## PC 18:0_24:5

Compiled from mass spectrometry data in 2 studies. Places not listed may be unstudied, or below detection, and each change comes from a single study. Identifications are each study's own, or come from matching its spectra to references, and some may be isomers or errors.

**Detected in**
liver (Mus musculus) | 2 studies
adrenal gland (Mus musculus) | 1 study
skeletal muscle (Mus musculus) | 1 study
testis (Mus musculus) | 1 study
brain (Mus musculus) | 1 study

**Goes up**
Fads2 knockout vs wild type [skeletal muscle of 8-10 week old male C57BL/6J mice]: 3-fold (n=3)
Fads2 knockout vs wild type [testis of 8-10 week old male C57BL/6J mice]: 5.9-fold (n=3)